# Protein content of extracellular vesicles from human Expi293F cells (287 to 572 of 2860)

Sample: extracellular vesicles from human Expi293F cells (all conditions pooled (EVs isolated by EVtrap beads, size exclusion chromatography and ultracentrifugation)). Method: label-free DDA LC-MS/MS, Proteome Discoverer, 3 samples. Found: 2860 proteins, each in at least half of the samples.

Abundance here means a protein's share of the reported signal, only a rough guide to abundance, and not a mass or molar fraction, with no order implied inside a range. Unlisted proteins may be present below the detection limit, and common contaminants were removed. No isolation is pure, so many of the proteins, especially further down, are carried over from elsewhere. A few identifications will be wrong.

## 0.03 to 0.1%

| Symbol | Protein name |
| --- | --- |
| ABCE1 | ATP-binding cassette sub-family E member 1 |
| ACACA | Acetyl-CoA carboxylase 1 |
| ACAT2 | Acetyl-CoA acetyltransferase, cytosolic |
| ACSL4 | Long-chain-fatty-acid--CoA ligase 4 |
| ACTN4 | Alpha-actinin-4 |
| ACTR1A | Alpha-centractin |
| ADAMTS1 | A disintegrin and metalloproteinase with thrombospondin motifs 1 |
| ADGRE5 | Adhesion G protein-coupled receptor E5 |
| ADH5 | Alcohol dehydrogenase class-3 |
| ADSS2 | Adenylosuccinate synthetase isozyme 2 |
| ALDH7A1 | Alpha-aminoadipic semialdehyde dehydrogenase |
| ALDH9A1 | 4-trimethylaminobutyraldehyde dehydrogenase |
| ANXA11 | Annexin A11 |
| APRT | Adenine phosphoribosyltransferase |
| ARHGDIA | Rho GDP-dissociation inhibitor 1 |
| ATP2B1 | Plasma membrane calcium-transporting ATPase 1 |
| ATRN | Attractin |
| B4GALT4 | Beta-1,4-galactosyltransferase 4 |
| BCR | Breakpoint cluster region protein |
| BZW1 | eIF5-mimic protein 2 |
| CACNA2D1 | Voltage-dependent calcium channel subunit alpha-2/delta-1 |
| CAPZA1 | F-actin-capping protein subunit alpha-1 |
| CAPZB | F-actin-capping protein subunit beta |
| CD44 | CD44 antigen |
| CD47 | Leukocyte surface antigen CD47 |
| CD59 | CD59 glycoprotein |
| CD63 | Tetraspanin |
| CDC37 | Hsp90 co-chaperone Cdc37 |
| CFL2 | Cofilin-2 |
| CHORDC1 | Cysteine and histidine-rich domain-containing protein 1 |
| CLSTN1 | Calsyntenin-1 |
| COL4A1 | Collagen alpha-1(IV) chain |
| COPA | Coatomer subunit alpha |
| COPB2 | Coatomer subunit beta' |
| COPS2 | COP9 signalosome complex subunit 2 |
| COPS4 | COP9 signalosome complex subunit 4 |
| CORO1C | Coronin-1C |
| CPNE3 | Copine-3 |
| CXADR | Coxsackievirus and adenovirus receptor |
| DCTN1 | Dynactin subunit 1 |
| DDB1 | DNA damage-binding protein 1 |
| DDX1 | ATP-dependent RNA helicase DDX1 |
| DDX3X | ATP-dependent RNA helicase DDX3X |
| DHX9 | ATP-dependent RNA helicase A |
| DIAPH1 | Protein diaphanous homolog 1 |
| DLG1 | Disks large homolog 1 |
| DNAJA2 | DnaJ homolog subfamily A member 2 |
| DNAJC7 | DnaJ homolog subfamily C member 7 |
| DYNC1LI1 | Cytoplasmic dynein 1 light intermediate chain 1 |
| ECPAS | Proteasome adapter and scaffold protein ECM29 |
| EFTUD2 | 116 kDa U5 small nuclear ribonucleoprotein component |
| EHD1 | EH domain-containing protein 1 |
| EIF2S3 | Eukaryotic translation initiation factor 2 subunit 3 |
| EIF3D | Eukaryotic translation initiation factor 3 subunit D |
| EIF3E | Eukaryotic translation initiation factor 3 subunit E |
| EIF3F | Eukaryotic translation initiation factor 3 subunit F |
| EIF3H | Eukaryotic translation initiation factor 3 subunit H |
| EIF4E | Eukaryotic translation initiation factor 4E |
| EIF5B | Eukaryotic translation initiation factor 5B |
| EMILIN2 | EMILIN-2 |
| EPB41 | Protein 4.1 |
| ESD | S-formylglutathione hydrolase |
| ETF1 | Eukaryotic peptide chain release factor subunit 1 |
| FHL1 | Four and a half LIM domains protein 1 |
| GCN1 | Stalled ribosome sensor GCN1 |
| GLO1 | Lactoylglutathione lyase |
| GNAI2 | Guanine nucleotide-binding protein G(i) subunit alpha-2 |
| GNAS | Guanine nucleotide-binding protein G(s) subunit alpha isoforms short |
| GSPT1 | Eukaryotic peptide chain release factor GTP-binding subunit ERF3A |
| H2AC20 | Histone H2A type 2-C |
| H3BNC9 | 40S ribosomal protein S17 |
| HINT1 | Adenosine 5'-monophosphoramidase HINT1 |
| HLA-A | HLA class I histocompatibility antigen, A alpha chain |
| HMCN1 | Hemicentin-1 |
| HMGN1 | Non-histone chromosomal protein HMG-14 |
| HNRNPR | Heterogeneous nuclear ribonucleoprotein R |
| HSP90B1 | Endoplasmin |
| HSPA6 | Heat shock 70 kDa protein 6 |
| HSPH1 | Heat shock protein 105 kDa |
| HYOU1 | Hypoxia up-regulated protein 1 |
| IARS1 | Isoleucine--tRNA ligase, cytoplasmic |
| IGF2R | Cation-independent mannose-6-phosphate receptor |
| IGSF8 | Immunoglobulin superfamily member 8 |
| ILF3 | Interleukin enhancer-binding factor 3 |
| IMPDH2 | Inosine-5'-monophosphate dehydrogenase |
| IPO5 | Importin-5 |
| IPO7 | Importin-7 |
| IQGAP1 | Ras GTPase-activating-like protein IQGAP1 |
| IST1 | IST1 homolog |
| ITGAV | Integrin alpha-V |
| KARS1 | Lysine--tRNA ligase |
| KLC1 | Kinesin light chain |
| KPNA2 | Importin subunit alpha-1 |
| LRRC47 | Leucine-rich repeat-containing protein 47 |
| LTBP1 | Latent-transforming growth factor beta-binding protein 1 |
| MAPRE1 | Microtubule-associated protein RP/EB family member 1 |
| MYO1B | Unconventional myosin-Ib |
| MYO1D | Unconventional myosin-Id |
| NAA10 | N-alpha-acetyltransferase 10 |
| NANS | N-acetylneuraminate-9-phosphate synthase |
| NCKAP1 | Nck-associated protein 1 |
| NCL | Nucleolin |
| NID2 | Nidogen-2 |
| NMT1 | Glycylpeptide N-tetradecanoyltransferase |
| NONO | Non-POU domain-containing octamer-binding protein |
| NPEPPS | Aminopeptidase |
| NPTN | Neuroplastin |
| NRAS | GTPase NRas |
| NSF | Vesicle-fusing ATPase |
| NUMA1 | Nuclear mitotic apparatus protein 1 |
| NUTF2 | Nuclear transport factor 2 |
| PABPC1 | Polyadenylate-binding protein |
| PAFAH1B1 | Platelet-activating factor acetylhydrolase IB subunit beta |
| PAICS | Bifunctional phosphoribosylaminoimidazole carboxylase/phosphoribosylaminoimidazole succinocarboxamide synthetase |
| PCBP2 | Poly(rC)-binding protein 2 |
| PDIA3 | Protein disulfide-isomerase A3 |
| PLXNB2 | Plexin-B2 |
| PPP1CA | Serine/threonine-protein phosphatase PP1-alpha catalytic subunit |
| PPP5C | Serine/threonine-protein phosphatase |
| PREP | Prolyl endopeptidase |
| PRKAR2A | cAMP-dependent protein kinase type II-alpha regulatory subunit |
| PRMT1 | Protein arginine N-methyltransferase 1 |
| PRMT5 | Protein arginine N-methyltransferase 5 |
| PRPF19 | Pre-mRNA-processing factor 19 |
| PRSS23 | Serine protease 23 |
| PSAT1 | Phosphoserine aminotransferase |
| PSMA1 | Proteasome subunit alpha type-1 |
| PSMA3 | Proteasome subunit alpha type-3 |
| PSMA4 | Proteasome subunit alpha type |
| PSMA5 | Proteasome subunit alpha type-5 |
| PSMA6 | Proteasome subunit alpha type-6 |
| PSMA7 | Proteasome subunit alpha type-7 |
| PSMB1 | Proteasome subunit beta type-1 |
| PSMC1 | 26S proteasome regulatory subunit 4 |
| PSMD10 | 26S proteasome non-ATPase regulatory subunit 10 |
| PSMD14 | 26S proteasome non-ATPase regulatory subunit 14 |
| PYGL | Glycogen phosphorylase, liver form |
| RAB1B | Ras-related protein Rab-1B |
| RAB35 | Ras-related protein Rab-35 |
| RAB5C | Ras-related protein Rab-5C |
| RAB6B | Ras-related protein Rab-6B |
| RAD23B | UV excision repair protein RAD23 homolog B |
| RALA | Ras-related protein Ral-A |
| RANBP1 | Ran-specific GTPase-activating protein |
| RANGAP1 | Ran GTPase-activating protein 1 |
| RAP2B | Ras-related protein Rap-2b |
| RARS1 | Arginine--tRNA ligase, cytoplasmic |
| RBBP4 | Histone-binding protein RBBP4 |
| RCC2 | Protein RCC2 |
| RDX | Radixin |
| ROCK1 | Rho-associated protein kinase 1 |
| RP2 | Protein XRP2 |
| RPA1 | Replication protein A 70 kDa DNA-binding subunit |
| RPA2 | Replication protein A 32 kDa subunit |
| RPL10 | Large ribosomal subunit protein uL16 |
| RPL13 | Large ribosomal subunit protein eL13 |
| RPL23 | Large ribosomal subunit protein uL14 |
| RPL4 | Large ribosomal subunit protein uL4 |
| RPL6 | Large ribosomal subunit protein eL6 |
| RPL7A | Large ribosomal subunit protein eL8 |
| RPS12 | Small ribosomal subunit protein eS12 |
| RPS13 | Small ribosomal subunit protein uS15 |
| RPS15A | 40S ribosomal protein S15a |
| RPS19 | Small ribosomal subunit protein eS19 |
| RPS23 | Small ribosomal subunit protein uS12 |
| RPS5 | 40S ribosomal protein S5 |
| RPS7 | Small ribosomal subunit protein eS7 |
| RPS8 | Small ribosomal subunit protein eS8 |
| RRM1 | Ribonucleoside-diphosphate reductase large subunit |
| SARS1 | Seryl-tRNA synthetase |
| SEPTIN2 | Septin-2 |
| SF3B1 | Splicing factor 3B subunit 1 |
| SF3B3 | Splicing factor 3B subunit 3 |
| SFPQ | Splicing factor, proline- and glutamine-rich |
| SH3GL1 | Endophilin-A2 |
| SLC6A8 | Sodium- and chloride-dependent creatine transporter 1 |
| SLK | STE20-like serine/threonine-protein kinase |
| SMS | Spermine synthase |
| ST13 | Hsc70-interacting protein |
| STX4 | Syntaxin-4 |
| STXBP3 | Syntaxin-binding protein 3 |
| TAGLN2 | Transgelin-2 |
| TBCB | Tubulin-folding cofactor B |
| TKT | Transketolase |
| TPR | Nucleoprotein TPR |
| TSPAN6 | Tetraspanin-6 |
| UBA6 | Ubiquitin-like modifier-activating enzyme 6 |
| USP9X | Ubiquitin carboxyl-terminal hydrolase 9X |
| VAMP2 | Synaptobrevin-2 |
| VCL | Vinculin |
| VPS35 | Vacuolar protein sorting-associated protein 35 |
| VTA1 | Chromosome 6 open reading frame 55, isoform CRA_b |
| XPNPEP1 | Xaa-Pro aminopeptidase 1 |
| XPOT | Exportin-T |

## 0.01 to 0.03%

| Gene | Description |
| --- | --- |
| ACTBL2 | Beta-actin-like protein 2 |
| ACTR2 | Actin-related protein 2 |
| AGL | Glycogen debranching enzyme |
| AHNAK | Neuroblast differentiation-associated protein AHNAK |
| AP1B1 | AP-1 complex subunit beta-1 |
| ARCN1 | Coatomer subunit delta |
| CD109 | CD109 antigen |
| CDK1 | Cyclin-dependent kinase 1 |
| CKAP5 | Cytoskeleton-associated protein 5 |
| COPB1 | Coatomer subunit beta |
| COPS3 | COP9 signalosome complex subunit 3 |
| CSDE1 | Cold shock domain-containing protein E1 |
| DARS1 | Aspartate--tRNA ligase, cytoplasmic |
| DNAJA1 | DnaJ homolog subfamily A member 1 |
| DNM1L | Dynamin-1-like protein |
| DNM2 | Dynamin-2 |
| DYNC1I2 | Cytoplasmic dynein 1 intermediate chain 2 |
| DYNLL1 | Dynein light chain |
| EIF2S2 | Eukaryotic translation initiation factor 2 subunit 2 |
| EIF3G | Eukaryotic translation initiation factor 3 subunit G |
| EIF3K | Eukaryotic translation initiation factor 3 subunit K |
| EIF4A3 | Eukaryotic initiation factor 4A-III |
| ELOB | Elongin-B |
| ENPP1 | Ectonucleotide pyrophosphatase/phosphodiesterase family member 1 |
| EPPK1 | Epiplakin |
| F11R | Junctional adhesion molecule A |
| FAT1 | Protocadherin Fat 1 |
| GLRX3 | Glutaredoxin-3 |
| GNG12 | Guanine nucleotide-binding protein G(I)/G(S)/G(O) subunit gamma-12 |
| GOT2 | Aspartate aminotransferase, mitochondrial |
| GSTM3 | Glutathione S-transferase Mu 3 |
| GSTO1 | Glutathione S-transferase omega-1 |
| HAPLN3 | Hyaluronan and proteoglycan link protein 3 |
| HNRNPAB | Heterogeneous nuclear ribonucleoprotein A/B |
| HNRNPM | Heterogeneous nuclear ribonucleoprotein M |
| HNRNPU | Heterogeneous nuclear ribonucleoprotein U |
| HPRT1 | Hypoxanthine-guanine phosphoribosyltransferase |
| IGF2BP2 | Insulin-like growth factor 2 mRNA-binding protein 2 |
| ILF2 | Interleukin enhancer-binding factor 2 |
| ITGA4 | Integrin alpha-4 |
| JUP | Junction plakoglobin |
| LYZ | Lysozyme C |
| MARS1 | Methionine--tRNA ligase, cytoplasmic |
| MAT2A | S-adenosylmethionine synthase isoform type-2 |
| MCM6 | DNA replication licensing factor MCM6 |
| MDH1 | Malate dehydrogenase |
| MPZL1 | Myelin protein zero-like protein 1 |
| MT1X | Metallothionein-1X |
| MTPN | Myotrophin |
| NAA50 | N-alpha-acetyltransferase 50 |
| NAMPT | Nicotinamide phosphoribosyltransferase |
| NAP1L4 | Nucleosome assembly protein 1-like 4 |
| PABPC4 | Polyadenylate-binding protein 4 |
| PACSIN2 | Protein kinase C and casein kinase substrate in neurons protein 2 |
| PCMT1 | Protein-L-isoaspartate(D-aspartate) O-methyltransferase |
| PCOLCE2 | Procollagen C-endopeptidase enhancer 2 |
| PFAS | Phosphoribosylformylglycinamidine synthase |
| PFKP | ATP-dependent 6-phosphofructokinase, platelet type |
| PFN2 | Profilin |
| PHPT1 | 14 kDa phosphohistidine phosphatase |
| PODXL | Podocalyxin |
| PPP2CA | Serine/threonine-protein phosphatase 2A catalytic subunit alpha isoform |
| PPP2R2A | Serine/threonine-protein phosphatase 2A 55 kDa regulatory subunit B alpha isoform |
| PRKACA | cAMP-dependent protein kinase catalytic subunit alpha |
| PTK7 | Inactive tyrosine-protein kinase 7 |
| PTPRF | Receptor-type tyrosine-protein phosphatase F |
| QARS1 | Glutamine--tRNA ligase |
| RAB23 | Ras-related protein Rab-23 |
| RAB8A | Ras-related protein Rab-8A |
| RFTN1 | Raftlin |
| RHOC | Rho-related GTP-binding protein RhoC |
| RPL24 | Large ribosomal subunit protein eL24 |
| RPL27A | 60S ribosomal protein L27a |
| RPL3 | Large ribosomal subunit protein uL3 |
| RPL8 | 60S ribosomal protein L8 |
| RPL9 | Large ribosomal subunit protein uL6 |
| RPLP1 | Large ribosomal subunit protein P1 |
| RRBP1 | Ribosome-binding protein 1 |
| S100A11 | Protein S100-A11 |
| SAE1 | SUMO-activating enzyme subunit 1 |
| SEC31A | Protein transport protein Sec31A |
| SEPTIN7 | Septin |
| SF3A1 | Splicing factor 3A subunit 1 |
| SMC2 | Structural maintenance of chromosomes protein 2 |
| SND1 | Staphylococcal nuclease domain-containing protein 1 |
| STOM | Stomatin |
| STX3 | Syntaxin-3 |
| STX7 | Syntaxin-7 |
| TBCE | Tubulin-folding cofactor E |
| TPP2 | Tripeptidyl-peptidase 2 |
| UMPS | Uridine 5'-monophosphate synthase |
| VPS4A | Vacuolar protein sorting-associated protein 4A |